== ARAP1 (ArfGAP with RhoGAP domain, ankyrin repeat and PH domain 1) in Chlorocebus sabaeus ==

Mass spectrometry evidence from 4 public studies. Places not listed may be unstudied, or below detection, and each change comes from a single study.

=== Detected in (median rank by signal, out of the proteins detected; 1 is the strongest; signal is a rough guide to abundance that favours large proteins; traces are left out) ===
COS-7 cells; no. 2400 of 7900 (1 study)
Vero E6 cells (Chlorocebus sabaeus with Severe acute respiratory syndrome coronavirus 2); no. 2000 of 4400 (3 studies, 1300 to 4200)
Vero E6 cells; no. 2900 of 5100 (2 studies, 1600 to 4100)